**3-Deoxy-D-manno-octulosonic acid**

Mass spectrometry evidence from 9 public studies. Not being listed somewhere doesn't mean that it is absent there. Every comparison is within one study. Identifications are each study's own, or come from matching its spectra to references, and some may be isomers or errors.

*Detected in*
• cecal contents (Mus musculus) — 3 studies
• colon contents (Mus musculus) — 2 studies
• edible part (Allium cepa) — 1 study
• edible part (Allium sativum) — 1 study
• edible part (Beta vulgaris) — 1 study
• edible part (Capsicum annuum) — 1 study
• edible part (Daucus carota) — 1 study
• edible part (Fragaria x ananassa) — 1 study
• edible part (Lactuca sativa) — 1 study
• edible part (Malus domestica) — 1 study
• cecal contents (Mus musculus with Clostridioides difficile) — 1 study
• feces (Mus musculus) — 1 study
• cecum (Mus musculus with Escherichia coli) — 1 study
• cecum (Mus musculus) — 1 study
• stomach contents (Mus musculus) — 1 study
• mid small intestine contents (Mus musculus) — 1 study
• distal small intestine contents (Mus musculus) — 1 study
• edible part (Musa acuminata) — 1 study
• leaf (Nicotiana tabacum) — 1 study
• leaf (Nicotiana tabacum with Cucumber mosaic virus) — 1 study
• edible part (Ocimum basilicum) — 1 study
• fruit (Phoenix dactylifera) — 1 study
• edible part (Prunus persica) — 1 study
• edible part (Pyrus communis) — 1 study
• edible part (Solanum lycopersicum) — 1 study
• edible part (Solanum tuberosum) — 1 study
• edible part (Spinacia oleracea) — 1 study
• edible part (Zea mays) — 1 study

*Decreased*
• 24 h after C. difficile challenge vs before challenge [cecal content of cefoperazone-treated adult C57BL/6 mice]: 4.1× (n=7)
• 30 h after C. difficile challenge vs before challenge [cecal content of cefoperazone-treated adult C57BL/6 mice]: 21× (n=7)
• amoxicillin vs vehicle [luminal contents of the stomach of C57BL/6 mice]: 4.1× (n=6)